# cAMP-activated global transcriptional regulator CRP (crp), Citrobacter rodentium

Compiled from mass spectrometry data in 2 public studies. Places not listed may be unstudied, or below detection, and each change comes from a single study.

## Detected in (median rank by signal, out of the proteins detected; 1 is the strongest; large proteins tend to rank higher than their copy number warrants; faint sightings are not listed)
colon epithelium (Mus musculus with Citrobacter rodentium)  no. 4400 of 6300 (1 study)

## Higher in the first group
EpCAM+ colonic epithelial cells sorted from distal colon of C57BL/6 mice | wild-type C. rodentium-attached cells (6 dpi) vs uninfected | 19-fold (n=3)
EpCAM+ colonic epithelial cells sorted from distal colon of C57BL/6 mice | CRM12 C. rodentium-attached cells (6 dpi) vs uninfected | 5.2-fold (n=3)
EpCAM+ colonic epithelial cells sorted from distal colon of C57BL/6 mice | C. rodentium-attached vs non-attached cells, wild-type infection at 6 dpi | 9.4-fold (n=3)